Caenorhabditis elegans scpl-1, CTD small phosphatase-like protein 1

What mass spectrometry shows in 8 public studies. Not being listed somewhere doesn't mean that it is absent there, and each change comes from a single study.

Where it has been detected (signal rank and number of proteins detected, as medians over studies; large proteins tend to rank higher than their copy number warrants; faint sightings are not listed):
whole organism: #2600 of 5300 (1 study)
gonad: #1900 of 2700 (1 study)
whole body: #3200 of 5100 (5 studies, 1200 to 3400)
whole animal: #4100 of 6000 (1 study)

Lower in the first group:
whole adult C. elegans worms; day 5 vs day 1 of adulthood, wild type: 1.9-fold (n=4)